Felis catus FBP1, Fructose-1,6-bisphosphatase 1 [A0ABI7WF20]

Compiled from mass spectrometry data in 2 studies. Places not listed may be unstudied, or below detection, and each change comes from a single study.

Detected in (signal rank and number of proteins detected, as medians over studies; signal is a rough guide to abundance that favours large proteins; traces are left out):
- renal cortex  no. 84 of 2600 (1 study)
- renal medulla  no. 110 of 2400 (1 study)
- connective tissue  no. 320 of 1800 (1 study)